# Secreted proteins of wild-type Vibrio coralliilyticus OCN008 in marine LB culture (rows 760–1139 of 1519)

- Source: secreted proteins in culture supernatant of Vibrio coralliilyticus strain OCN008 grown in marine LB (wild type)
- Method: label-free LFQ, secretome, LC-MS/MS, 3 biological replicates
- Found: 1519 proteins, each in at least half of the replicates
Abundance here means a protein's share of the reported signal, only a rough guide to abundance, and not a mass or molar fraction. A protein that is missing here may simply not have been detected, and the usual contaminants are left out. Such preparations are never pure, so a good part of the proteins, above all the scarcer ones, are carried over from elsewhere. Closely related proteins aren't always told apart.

760. WP_021456416.1 (formimidoylglutamase) — 140 ppm
761. WP_006957519.1 (5-(carboxyamino)imidazole ribonucleotide mutase) — 140 ppm
762. WP_021458723.1 (N-acetyl-gamma-glutamyl-phosphate reductase) — 140 ppm
763. WP_019274731.1 (VvgS protein) — 140 ppm
764. WP_165579764.1 (hypothetical protein) — 140 ppm
765. WP_006962961.1 (nucleoid-associated protein YejK) — 140 ppm
766. WP_021457724.1 (cytochrome c5 family protein) — 140 ppm, seen in 2 of 3
767. WP_008222387.1 (ester cyclase) — 140 ppm
768. WP_021457356.1 (efflux RND transporter periplasmic adaptor subunit) — 140 ppm
769. WP_165579497.1 (MSHA biogenesis protein MshQ) — 140 ppm
770. WP_031342153.1 (UPF0149 family protein) — 140 ppm
771. WP_019276462.1 (hydroxyacylglutathione hydrolase) — 140 ppm
772. WP_021457205.1 (phosphohistidine phosphatase SixA) — 140 ppm
773. WP_021455792.1 (glutamate synthase subunit beta) — 140 ppm
774. UPI000391318B — 130 ppm
775. WP_021456091.1 (excinuclease ABC subunit UvrA) — 130 ppm
776. WP_165579706.1 (zinc ABC transporter substrate-binding protein ZnuA) — 130 ppm
777. WP_019277565.1 (hypothetical protein) — 130 ppm
778. WP_165579878.1 (catalase/peroxidase HPI) — 130 ppm
779. WP_006957707.1 (4-hydroxy-3-methylbut-2-enyl diphosphate reductase) — 130 ppm
780. WP_021457001.1 (glutathione-dependent disulfide-bond oxidoreductase) — 130 ppm
781. WP_165579564.1 (ABC transporter substrate-binding protein) — 130 ppm
782. WP_006957632.1 (DUF2282 domain-containing protein) — 130 ppm
783. WP_165579521.1 (ADP-ribose diphosphatase) — 130 ppm
784. WP_006959706.1 (flavodoxin-dependent (E)-4-hydroxy-3-methylbut-2-enyl-diphosphate synthase) — 130 ppm
785. WP_031343219.1 (NADPH-dependent 7-cyano-7-deazaguanine reductase QueF) — 130 ppm
786. WP_021456904.1 (MDR family oxidoreductase) — 130 ppm
787. WP_006957918.1 (transcription antitermination factor NusB) — 130 ppm
788. WP_021456032.1 (NIPSNAP family protein) — 130 ppm
789. WP_019277817.1 (DUF3319 domain-containing protein) — 130 ppm
790. WP_165579551.1 (chromosome partition protein MukB) — 130 ppm
791. WP_021456443.1 (NAD(P)H-dependent oxidoreductase) — 130 ppm
792. WP_021456350.1 (bifunctional aspartate kinase/homoserine dehydrogenase I) — 130 ppm
793. WP_006957412.1 (flagellar export chaperone FlgN) — 130 ppm
794. WP_021456768.1 (tRNA 2-thiouridine(34) synthase MnmA) — 130 ppm
795. WP_019278042.1 (protease inhibitor I42 family protein) — 130 ppm
796. WP_006957816.1 (acetolactate synthase small subunit) — 130 ppm
797. WP_021457582.1 (NUDIX hydrolase) — 130 ppm
798. WP_021456686.1 (tRNA pseudouridine(13) synthase TruD) — 130 ppm
799. WP_006957444.1 (F0F1 ATP synthase subunit gamma) — 130 ppm
800. WP_165579674.1 (Hsp70 family protein) — 130 ppm
801. WP_021458068.1 (ATP-dependent RNA helicase RhlB) — 120 ppm
802. WP_006959829.1 (iron-sulfur cluster assembly protein IscA) — 120 ppm
803. WP_006959348.1 (ATP-dependent protease ATP-binding subunit ClpX) — 120 ppm
804. WP_021458269.1 (lactonase family protein) — 120 ppm
805. WP_021457649.1 (rRNA maturation RNase YbeY) — 120 ppm
806. WP_021456645.1 (ABC transporter substrate-binding protein) — 120 ppm
807. WP_165579470.1 (tRNA uridine-5-carboxymethylaminomethyl(34) synthesis enzyme MnmG) — 120 ppm
808. WP_021457034.1 (transcriptional regulator) — 120 ppm
809. WP_021456397.1 (outer membrane protein assembly factor BamA) — 120 ppm
810. WP_021457585.1 (anaerobic ribonucleoside-triphosphate reductase) — 120 ppm
811. WP_021455284.1 (glycogen/starch/alpha-glucan phosphorylase) — 120 ppm
812. WP_021455252.1 (allantoicase) — 120 ppm
813. WP_021457231.1 (formate dehydrogenase subunit alpha) — 120 ppm
814. WP_006959900.1 (ParA family protein) — 120 ppm
815. WP_021456818.1 (DNRLRE domain-containing protein) — 120 ppm
816. WP_021457653.1 (NAD-dependent DNA ligase LigA) — 120 ppm
817. WP_021457288.1 (mannose-1-phosphate guanylyltransferase/mannose-6-phosphate isomerase) — 120 ppm
818. UPI00039143E4 — 120 ppm
819. WP_021456662.1 (3-deoxy-manno-octulosonate-8-phosphatase KdsC) — 120 ppm
820. WP_006963408.1 (ribonuclease PH) — 120 ppm
821. WP_165579890.1 (hybrid-cluster NAD(P)-dependent oxidoreductase) — 120 ppm
822. WP_006959054.1 (YeaH/YhbH family protein) — 120 ppm
823. WP_006957416.1 (protein-glutamate O-methyltransferase) — 120 ppm
824. WP_021455709.1 (GMP reductase) — 120 ppm
825. WP_021457470.1 (MBL fold metallo-hydrolase) — 120 ppm
826. WP_006962948.1 (YcgL domain-containing protein) — 120 ppm
827. WP_021455145.1 (DUF1887 family protein) — 120 ppm
828. WP_021455824.1 (NADPH-dependent 7-cyano-7-deazaguanine reductase QueF) — 120 ppm
829. WP_021455322.1 (ROK family protein) — 120 ppm
830. WP_006963082.1 (outer membrane protein assembly factor BamC) — 120 ppm
831. WP_021455789.1 (tRNA pseudouridine(55) synthase TruB) — 120 ppm
832. WP_006959402.1 (NAD(P)H nitroreductase) — 120 ppm
833. WP_019277459.1 (transcriptional regulator BolA) — 120 ppm
834. WP_006963085.1 (thioredoxin-dependent thiol peroxidase) — 120 ppm
835. WP_021457809.1 (acetyltransferase) — 120 ppm
836. WP_021458171.1 (ABC transporter substrate-binding protein) — 120 ppm
837. WP_021456974.1 (LacI family DNA-binding transcriptional regulator) — 120 ppm
838. WP_019276929.1 (pantoate--beta-alanine ligase) — 120 ppm
839. WP_006962014.1 (DUF3581 domain-containing protein) — 120 ppm
840. WP_006958278.1 (ribonuclease G) — 120 ppm
841. UPI000390AC5D — 120 ppm
842. WP_021456001.1 (alpha/beta fold hydrolase) — 120 ppm
843. WP_165579907.1 (type VI secretion system protein TssA) — 120 ppm
844. WP_165579609.1 (carboxynorspermidine decarboxylase) — 120 ppm
845. WP_019275894.1 (ATP-dependent zinc protease) — 120 ppm
846. WP_165579466.1 (shikimate dehydrogenase) — 120 ppm
847. WP_019274967.1 (universal stress protein UspE) — 110 ppm
848. WP_019275685.1 (organic hydroperoxide resistance protein) — 110 ppm
849. WP_006960398.1 (3-deoxy-7-phosphoheptulonate synthase AroG) — 110 ppm
850. WP_021458244.1 (tRNA (adenosine(37)-N6)-threonylcarbamoyltransferase complex ATPase subunit type 1 TsaE) — 110 ppm
851. WP_021456422.1 (OmpA family protein) — 110 ppm
852. WP_019275643.1 (DUF3334 family protein) — 110 ppm
853. WP_019277892.1 (HTH-type transcriptional regulator CysB) — 110 ppm
854. WP_021457178.1 (trypsin-like serine protease) — 110 ppm
855. WP_021454935.1 (Hpt domain-containing protein) — 110 ppm
856. WP_021457157.1 (ABC transporter substrate-binding protein) — 110 ppm
857. WP_006963145.1 (ribonuclease E inhibitor RraB) — 110 ppm
858. WP_021455906.1 (DUF302 domain-containing protein) — 110 ppm
859. WP_021455325.1 (YciK family oxidoreductase) — 110 ppm
860. WP_006959988.1 (lactoylglutathione lyase family protein) — 110 ppm
861. WP_006957666.1 (prephenate dehydratase) — 110 ppm
862. WP_021457740.1 (SUMF1/EgtB/PvdO family nonheme iron enzyme) — 110 ppm
863. hisA (1-(5-phosphoribosyl)-5-[(5-phosphoribosylamino)methylideneamino] imidazole-4-carboxamide isomerase) — 110 ppm
864. WP_019277236.1 (GspE/PulE family protein) — 110 ppm
865. WP_021456905.1 (threonine ammonia-lyase, biosynthetic) — 110 ppm
866. WP_165579899.1 (hypothetical protein) — 110 ppm
867. WP_021457050.1 (class I SAM-dependent methyltransferase) — 110 ppm
868. WP_006960846.1 (alpha-ketoacid dehydrogenase subunit beta) — 110 ppm
869. WP_021456695.1 (4-hydroxythreonine-4-phosphate dehydrogenase PdxA) — 110 ppm
870. WP_021454997.1 (quinolinate synthase NadA) — 110 ppm
871. WP_021455306.1 (long-chain-fatty-acid--CoA ligase FadD) — 110 ppm
872. WP_021457969.1 (phosphoserine phosphatase) — 110 ppm
873. WP_021457228.1 (4Fe-4S binding protein) — 110 ppm
874. WP_006962570.1 (maltoporin LamB) — 110 ppm
875. WP_006960652.1 (glyceraldehyde-3-phosphate dehydrogenase) — 110 ppm
876. WP_021458321.1 (ATP-dependent chaperone ClpB) — 110 ppm
877. WP_021455413.1 (cytosine deaminase) — 110 ppm
878. WP_006959748.1 (phosphate regulon transcriptional regulator PhoB) — 110 ppm
879. WP_021457207.1 (chemotaxis protein CheA) — 100 ppm
880. WP_006962720.1 (UvrY/SirA/GacA family response regulator transcription factor) — 100 ppm
881. WP_165579637.1 (Ig-like domain-containing protein) — 100 ppm
882. WP_006957672.1 (inosine/xanthosine triphosphatase) — 100 ppm
883. WP_021456994.1 (class II fumarate hydratase) — 100 ppm
884. WP_165579787.1 (sphingomyelin phosphodiesterase) — 100 ppm
885. UPI00039139D7 — 100 ppm
886. WP_021456701.1 (octaprenyl diphosphate synthase) — 100 ppm
887. WP_021458136.1 (hypothetical protein) — 100 ppm
888. WP_029236009.1 (flagellar assembly protein FlgT) — 100 ppm
889. WP_006958872.1 (DUF2947 domain-containing protein) — 100 ppm
890. WP_021455080.1 (DUF333 domain-containing protein) — 100 ppm
891. WP_006957411.1 (flagellar assembly lipoprotein FlgP) — 100 ppm
892. WP_008075196.1 (aminoacyl-tRNA hydrolase) — 100 ppm
893. WP_006957367.1 (tRNA (N6-isopentenyl adenosine(37)-C2)-methylthiotransferase MiaB) — 100 ppm
894. WP_021457017.1 (amidohydrolase) — 100 ppm
895. WP_021457477.1 (cytidine deaminase) — 100 ppm
896. WP_021457312.1 (NADPH-dependent FMN reductase) — 100 ppm
897. WP_019277930.1 (chemotaxis protein CheV) — 100 ppm
898. WP_021457239.1 (DUF2987 domain-containing protein) — 100 ppm
899. WP_021455706.1 (hypothetical protein) — 100 ppm
900. WP_021458495.1 (2-octaprenyl-6-methoxyphenyl hydroxylase) — 100 ppm
901. WP_006959715.1 (murein transglycosylase A) — 100 ppm
902. WP_165579631.1 (carotenoid oxygenase family protein) — 100 ppm
903. WP_019277240.1 (type II secretion system protein) — 100 ppm
904. WP_021455387.1 (DEAD/DEAH box helicase) — 99 ppm
905. WP_021457763.1 (GNAT family N-acetyltransferase) — 99 ppm
906. WP_006957296.1 (transcriptional repressor LexA) — 99 ppm
907. WP_019274129.1 (tRNA preQ1(34) S-adenosylmethionine ribosyltransferase-isomerase QueA) — 98 ppm
908. WP_021456696.1 (Co2+/Mg2+ efflux protein ApaG) — 98 ppm
909. WP_019275324.1 (DUF1315 family protein) — 98 ppm
910. WP_021457154.1 (hypothetical protein) — 98 ppm
911. WP_021456120.1 (DUF465 domain-containing protein) — 97 ppm
912. WP_006962197.1 (hypothetical protein) — 97 ppm
913. WP_019274886.1 (ATP-binding protein) — 97 ppm
914. WP_006957943.1 (NADH:ubiquinone reductase (Na(+)-transporting) subunit F) — 97 ppm
915. WP_021458243.1 (LysM peptidoglycan-binding domain-containing protein) — 97 ppm
916. WP_004745885.1 (50S ribosomal protein L24) — 97 ppm
917. WP_019277885.1 ((d)CMP kinase) — 97 ppm
918. WP_021455481.1 (fused PTS fructose transporter subunit IIA/HPr protein) — 96 ppm
919. WP_165579407.1 (ammonia-forming nitrite reductase cytochrome c552 subunit) — 96 ppm
920. WP_006959604.1 (DNA endonuclease SmrA) — 96 ppm
921. WP_021455723.1 (Fe-S protein assembly chaperone HscA) — 96 ppm
922. WP_021458327.1 (ATP-dependent DNA helicase RecQ) — 95 ppm
923. WP_021455492.1 (bifunctional 4-hydroxy-2-oxoglutarate aldolase/2-dehydro-3-deoxy-phosphogluconate aldolase) — 95 ppm
924. WP_019276053.1 (YfbU family protein) — 94 ppm
925. WP_165579647.1 (M3 family oligoendopeptidase) — 94 ppm
926. WP_021458361.1 (RimK/LysX family protein) — 94 ppm
927. WP_021455317.1 (YchF/TatD family DNA exonuclease) — 94 ppm
928. WP_031343223.1 (succinyl-diaminopimelate desuccinylase) — 93 ppm
929. WP_021456242.1 (TonB-dependent receptor) — 93 ppm
930. WP_019275568.1 (N-acetylglucosamine-6-phosphate deacetylase) — 93 ppm
931. WP_006963208.1 (30S ribosomal protein S5) — 93 ppm
932. WP_021457604.1 (DsbA family protein) — 93 ppm
933. WP_021458293.1 (thioredoxin fold domain-containing protein) — 92 ppm
934. WP_006962072.1 (tripartite tricarboxylate transporter substrate binding protein) — 92 ppm
935. WP_021455536.1 ((2Fe-2S)-binding protein) — 92 ppm
936. UPI0001B93E77 — 92 ppm
937. WP_019276439.1 (DUF3461 family protein) — 92 ppm
938. WP_021454957.1 (3-phosphoshikimate 1-carboxyvinyltransferase) — 92 ppm
939. WP_006959698.1 (ribosome biogenesis GTPase Der) — 92 ppm
940. WP_006958942.1 (tryptophan synthase subunit beta) — 91 ppm
941. WP_000090472.1 (30S ribosomal protein S18) — 91 ppm
942. WP_165579520.1 (glutamate synthase large subunit) — 91 ppm
943. WP_095664929.1 (DJ-1/PfpI family protein) — 91 ppm
944. WP_021455652.1 (betaine-aldehyde dehydrogenase) — 90 ppm
945. WP_021455537.1 (FAD/NAD(P)-binding oxidoreductase) — 89 ppm
946. WP_165579523.1 (UDP-N-acetylmuramoyl-tripeptide--D-alanyl-D-alanine ligase) — 89 ppm
947. WP_021457121.1 (gamma subclass chorismate mutase AroQ) — 88 ppm
948. WP_004401084.1 (50S ribosomal protein L20) — 88 ppm
949. WP_165579490.1 (acetylornithine deacetylase) — 88 ppm
950. WP_021455717.1 (TetR/AcrR family transcriptional regulator) — 88 ppm
951. WP_021458414.1 (leukocidin family pore-forming toxin) — 88 ppm
952. WP_165579502.1 (YggS family pyridoxal phosphate-dependent enzyme) — 88 ppm
953. WP_021457858.1 (cysteine desulfurase-like protein) — 88 ppm
954. WP_021457413.1 (type I restriction-modification system subunit M) — 87 ppm
955. WP_021456061.1 (inositol 2-dehydrogenase) — 87 ppm
956. WP_021456913.1 (DUF3157 family protein) — 87 ppm
957. WP_141650583.1 (hypothetical protein) — 87 ppm
958. WP_006959303.1 (formyltetrahydrofolate deformylase) — 87 ppm
959. WP_165579408.1 (SecY-interacting protein) — 87 ppm
960. WP_021458432.1 (dihydrolipoyl dehydrogenase) — 86 ppm
961. WP_021456616.1 (23S rRNA pseudouridine(2605) synthase RluB) — 86 ppm
962. WP_031343347.1 (flavodoxin FldB) — 86 ppm
963. WP_006962156.1 (macrodomain Ter protein MatP) — 85 ppm
964. WP_021458003.1 (F0F1 ATP synthase subunit delta) — 85 ppm
965. WP_021455372.1 (DUF924 family protein) — 85 ppm
966. WP_019274549.1 (flagellar export chaperone FliS) — 85 ppm
967. WP_021456998.1 (rhodanese-related sulfurtransferase) — 85 ppm
968. WP_019277888.1 (orotidine-5-phosphate decarboxylase) — 84 ppm
969. WP_006957921.1 (riboflavin synthase) — 84 ppm
970. WP_021456810.1 (AAA family ATPase) — 83 ppm
971. WP_021457554.1 (DUF2960 domain-containing protein) — 83 ppm
972. WP_006963220.1 (23S rRNA (guanosine(2251)-2-O)-methyltransferase RlmB) — 83 ppm
973. UPI0003913905 — 82 ppm
974. WP_165579735.1 (enoyl-CoA hydratase/isomerase family protein) — 82 ppm
975. WP_031343071.1 (FHA domain-containing protein) — 82 ppm
976. WP_021455777.1 (ATP-dependent zinc metalloprotease FtsH) — 82 ppm
977. WP_019277803.1 (LPS assembly lipoprotein LptE) — 82 ppm
978. WP_021458485.1 (general secretion pathway protein GspB) — 82 ppm
979. WP_021457636.1 (YebG family protein) — 82 ppm
980. WP_064488799.1 (50S ribosomal protein L11 methyltransferase) — 82 ppm
981. WP_019276064.1 (MurR/RpiR family transcriptional regulator) — 82 ppm
982. WP_021457808.1 (TetR/AcrR family transcriptional regulator) — 82 ppm
983. WP_021455236.1 (hypothetical protein) — 82 ppm
984. WP_165579686.1 (peptidoglycan binding protein CsiV) — 82 ppm
985. WP_021457062.1 (DNA/RNA nuclease SfsA) — 81 ppm
986. WP_006958760.1 (leukocidin family pore-forming toxin) — 81 ppm
987. WP_021456077.1 (DUF2796 domain-containing protein) — 81 ppm
988. WP_019277250.1 (membrane-bound lytic murein transglycosylase MltC) — 81 ppm
989. WP_021455185.1 (S24 family peptidase) — 80 ppm
990. WP_021456621.1 (anthranilate phosphoribosyltransferase) — 80 ppm
991. WP_165579417.1 (O-acetylhomoserine aminocarboxypropyltransferase/cysteine synthase) — 80 ppm
992. WP_006959750.1 (recombination-associated protein RdgC) — 80 ppm
993. WP_006957807.1 (cell division protein ZapA) — 80 ppm
994. WP_165579452.1 (bifunctional aspartate kinase/homoserine dehydrogenase II) — 80 ppm
995. WP_006957836.1 (3-isopropylmalate dehydratase small subunit) — 79 ppm
996. WP_021456326.1 (hypothetical protein) — 79 ppm
997. WP_031342812.1 (alpha/beta fold hydrolase) — 79 ppm
998. WP_031342810.1 (5/3-nucleotidase SurE) — 79 ppm
999. WP_021455384.1 (DUF3369 domain-containing protein) — 79 ppm
1000. WP_021458038.1 (hypothetical protein) — 78 ppm
1001. WP_021456018.1 (metallophosphoesterase) — 78 ppm
1002. WP_021456551.1 (NAD(+) kinase) — 78 ppm
1003. WP_006957680.1 (PilZ domain-containing protein) — 78 ppm
1004. WP_165579772.1 (histidine decarboxylase) — 78 ppm
1005. WP_006962138.1 (hypothetical protein) — 77 ppm
1006. WP_021455327.1 (adenosine deaminase) — 77 ppm
1007. WP_021454944.1 (putative quinol monooxygenase) — 77 ppm
1008. WP_021458605.1 (GTP diphosphokinase) — 76 ppm
1009. WP_021454963.1 (chromosome partition protein MukE) — 76 ppm
1010. WP_021458396.1 (acetolactate synthase 3 large subunit) — 76 ppm
1011. WP_021457663.1 (peptidase T) — 76 ppm
1012. WP_165579617.1 (bifunctional molybdopterin-guanine dinucleotide biosynthesis adaptor protein MobB/molybdopterin molybdotransferase MoeA) — 76 ppm
1013. WP_019275903.1 (anthranilate synthase component 1) — 75 ppm
1014. WP_165579485.1 (hypothetical protein) — 75 ppm
1015. WP_165579626.1 (extracellular solute-binding protein) — 75 ppm
1016. WP_006958083.1 (glutamate-1-semialdehyde 2,1-aminomutase) — 75 ppm
1017. WP_019277477.1 (glutamate 5-kinase) — 74 ppm
1018. WP_019277799.1 (PhoH family protein) — 74 ppm
1019. WP_006958855.1 (TRAP transporter substrate-binding protein) — 74 ppm
1020. UPI000391470B — 74 ppm
1021. WP_006961016.1 (PhnA domain-containing protein) — 74 ppm
1022. UPI0004CFAD26 — 74 ppm
1023. WP_019274563.1 (chorismate synthase) — 73 ppm
1024. WP_021456013.1 (ferredoxin--NADP reductase) — 73 ppm
1025. WP_006959290.1 (23S rRNA accumulation protein YceD) — 73 ppm
1026. WP_021456838.1 (hypothetical protein) — 73 ppm
1027. WP_019278072.1 (PAAR domain-containing protein) — 73 ppm
1028. WP_021455787.1 (N-acetyltransferase) — 73 ppm
1029. WP_021456683.1 (murein hydrolase activator NlpD) — 72 ppm
1030. WP_021455335.1 (o-succinylbenzoate synthase) — 72 ppm
1031. WP_021456197.1 (NAD(P)H-dependent oxidoreductase) — 71 ppm
1032. WP_006957593.1 (accessory factor UbiK family protein) — 71 ppm
1033. WP_021456660.1 (lipopolysaccharide transport periplasmic protein LptA) — 71 ppm
1034. WP_021458533.1 (tRNA pseudouridine(38-40) synthase TruA) — 70 ppm
1035. WP_021456599.1 (oxygen-insensitive NADPH nitroreductase) — 70 ppm
1036. WP_021456698.1 (type 3 dihydrofolate reductase) — 70 ppm
1037. WP_006958955.1 (DUF2760 domain-containing protein) — 69 ppm
1038. WP_165579436.1 (pitrilysin family protein) — 69 ppm
1039. WP_021456328.1 (S1-like domain-containing RNA-binding protein) — 69 ppm
1040. WP_021457949.1 (3,5-cyclic-AMP phosphodiesterase) — 69 ppm
1041. WP_021458115.1 (hypothetical protein) — 69 ppm
1042. WP_006958892.1 (heme NO-binding domain-containing protein) — 69 ppm
1043. WP_021457007.1 (NAD(P)-dependent oxidoreductase) — 69 ppm
1044. WP_165579815.1 (FapA family protein) — 68 ppm
1045. WP_006961293.1 (Lrp/AsnC family transcriptional regulator) — 68 ppm
1046. WP_165579739.1 (NUDIX hydrolase) — 68 ppm
1047. WP_019277215.1 (hypothetical protein) — 68 ppm
1048. WP_019273970.1 (16S rRNA (guanine(527)-N(7))-methyltransferase RsmG) — 67 ppm
1049. WP_031342600.1 (DUF3299 domain-containing protein) — 67 ppm
1050. WP_021456981.1 (hypothetical protein) — 67 ppm
1051. WP_006959451.1 (HIT domain-containing protein) — 67 ppm
1052. WP_019277721.1 (DUF3332 domain-containing protein) — 67 ppm
1053. WP_006960566.1 (TRAP transporter substrate-binding protein) — 67 ppm
1054. WP_019275527.1 (quinone-dependent dihydroorotate dehydrogenase) — 67 ppm
1055. WP_165579673.1 (Hsp70 family protein) — 66 ppm
1056. WP_006959575.1 (succinate dehydrogenase iron-sulfur subunit) — 66 ppm
1057. WP_021456383.1 (class II glutamine amidotransferase) — 66 ppm
1058. WP_006961342.1 (DEAD/DEAH box helicase) — 66 ppm
1059. WP_006959764.1 (isocitrate lyase) — 66 ppm
1060. WP_021456339.1 (ABC transporter ATP-binding protein) — 66 ppm
1061. WP_021457002.1 (hypothetical protein) — 66 ppm
1062. WP_165579419.1 (cytoskeleton protein RodZ) — 66 ppm
1063. WP_031343392.1 (16S rRNA (uracil(1498)-N(3))-methyltransferase) — 65 ppm
1064. WP_006961328.1 (extracellular solute-binding protein) — 65 ppm
1065. WP_021454959.1 (glycogen synthase GlgA) — 65 ppm
1066. WP_006958238.1 (erythrose-4-phosphate dehydrogenase) — 65 ppm
1067. WP_006959501.1 (flagellar motor switch protein FliM) — 65 ppm
1068. WP_165579538.1 (electron transport complex subunit RsxC) — 65 ppm
1069. WP_021457355.1 (TetR/AcrR family transcriptional regulator) — 65 ppm
1070. WP_021455126.1 (isovaleryl-CoA dehydrogenase) — 64 ppm
1071. WP_031342836.1 (class I SAM-dependent methyltransferase) — 64 ppm
1072. WP_006958871.1 (BLUF domain-containing protein) — 64 ppm
1073. WP_029236159.1 (dihydrolipoamide acetyltransferase family protein) — 64 ppm
1074. WP_021455125.1 (carboxyl transferase domain-containing protein) — 64 ppm
1075. WP_019274409.1 (sigma-E factor regulatory protein RseB) — 64 ppm
1076. WP_021456770.1 (histidinol-phosphate transaminase) — 63 ppm
1077. WP_021456399.1 (1-deoxy-D-xylulose-5-phosphate reductoisomerase) — 63 ppm
1078. WP_021455705.1 (ATP-binding protein) — 63 ppm
1079. WP_031343126.1 (TatD family hydrolase) — 62 ppm
1080. WP_021457053.1 (flagellar basal body rod protein FlgF) — 62 ppm
1081. WP_021457608.1 (exopolysaccharide regulatory tyrosine autokinase VpsO) — 62 ppm
1082. WP_021455926.1 (sigma-54 dependent transcriptional regulator) — 62 ppm
1083. WP_021457948.1 (esterase YqiA) — 62 ppm
1084. WP_021456501.1 (ATP-binding protein) — 62 ppm
1085. WP_006957219.1 (type II secretion system ATPase GspE) — 62 ppm
1086. WP_021458070.1 (4-hydroxy-3-polyprenylbenzoate decarboxylase) — 62 ppm
1087. WP_165579661.1 (pyridoxamine 5-phosphate oxidase family protein) — 62 ppm
1088. WP_021455760.1 (tRNA-binding protein) — 62 ppm
1089. WP_021456772.1 (imidazole glycerol phosphate synthase subunit HisF) — 62 ppm
1090. WP_165579435.1 (3-isopropylmalate dehydratase large subunit) — 61 ppm
1091. WP_021455562.1 (DUF5062 family protein) — 61 ppm
1092. WP_021456166.1 (DUF3346 domain-containing protein) — 61 ppm
1093. WP_006959443.1 (RNA polymerase sigma factor FliA) — 61 ppm
1094. WP_165579411.1 (TraB/GumN family protein) — 60 ppm
1095. WP_006963075.1 (endonuclease III) — 60 ppm
1096. WP_021456797.1 (16S rRNA pseudouridine(516) synthase RsuA) — 60 ppm
1097. WP_235284490.1 (TIGR04219 family outer membrane beta-barrel protein) — 60 ppm
1098. WP_019275135.1 (ACT domain-containing protein) — 60 ppm
1099. WP_165579514.1 (serine-type D-Ala-D-Ala carboxypeptidase) — 60 ppm
1100. WP_165579447.1 (isoaspartyl peptidase/L-asparaginase) — 60 ppm
1101. WP_006962081.1 (ABC transporter substrate-binding protein) — 60 ppm
1102. WP_021458417.1 (PQQ-dependent sugar dehydrogenase) — 59 ppm
1103. WP_165579799.1 (S8 family serine peptidase) — 59 ppm
1104. WP_006959871.1 (SDR family oxidoreductase) — 59 ppm
1105. WP_021456464.1 (methionine synthase) — 59 ppm
1106. WP_006958936.1 (L-threonylcarbamoyladenylate synthase) — 59 ppm
1107. WP_021456914.1 (16S rRNA (cytosine(967)-C(5))-methyltransferase RsmB) — 59 ppm
1108. WP_021458182.1 (propionyl-CoA synthetase) — 59 ppm
1109. WP_021458330.1 (Dps family protein) — 59 ppm
1110. WP_021455304.1 (Slp family lipoprotein) — 58 ppm
1111. WP_021456496.1 (23S rRNA (cytidine(2498)-2-O)-methyltransferase RlmM) — 58 ppm
1112. WP_021455553.1 (GNAT family protein) — 58 ppm
1113. WP_006962909.1 (HTH-type transcriptional repressor PurR) — 58 ppm
1114. UPI0001B953BE — 58 ppm
1115. WP_064488530.1 (ArsC family reductase) — 57 ppm
1116. WP_165579546.1 (TAXI family TRAP transporter solute-binding subunit) — 57 ppm
1117. WP_006962754.1 (DNA-3-methyladenine glycosylase I) — 57 ppm
1118. WP_006957414.1 (flagellar basal body P-ring formation chaperone FlgA) — 57 ppm
1119. WP_006957364.1 (CNNM family magnesium/cobalt transport protein CorC) — 57 ppm
1120. WP_006959692.1 (zinc ribbon domain-containing protein) — 56 ppm
1121. WP_021457144.1 (multifunctional acyl-CoA thioesterase I/protease I/lysophospholipase L1) — 56 ppm
1122. WP_021455498.1 (D-serine ammonia-lyase) — 56 ppm
1123. WP_019275006.1 — 56 ppm
1124. WP_021458044.1 (ABC-ATPase domain-containing protein) — 56 ppm
1125. WP_019277863.1 (LysR family transcriptional regulator) — 56 ppm
1126. WP_021458291.1 (carboxylating nicotinate-nucleotide diphosphorylase) — 56 ppm
1127. WP_021457296.1 (HslU--HslV peptidase ATPase subunit) — 56 ppm
1128. WP_165579852.1 (succinylglutamate desuccinylase/aspartoacylase family protein) — 56 ppm
1129. WP_019276553.1 (UDP-N-acetylglucosamine 2-epimerase (non-hydrolyzing)) — 55 ppm
1130. WP_165579773.1 (cellulose-binding domain-containing protein) — 55 ppm
1131. WP_045987046.1 (uracil-DNA glycosylase) — 55 ppm
1132. WP_165579513.1 (16S rRNA (guanine(1207)-N(2))-methyltransferase RsmC) — 55 ppm
1133. WP_006962566.1 (peptide deformylase) — 55 ppm
1134. WP_021455081.1 (exopolyphosphatase) — 55 ppm
1135. WP_006957092.1 (VOC family protein) — 54 ppm
1136. WP_006957168.1 (argininosuccinate lyase) — 54 ppm
1137. WP_021458180.1 (Fe/S-dependent 2-methylisocitrate dehydratase AcnD) — 54 ppm
1138. WP_021455170.1 (3-phosphoserine/phosphohydroxythreonine transaminase) — 54 ppm
1139. WP_006958311.1 (ribosome biogenesis factor YjgA) — 54 ppm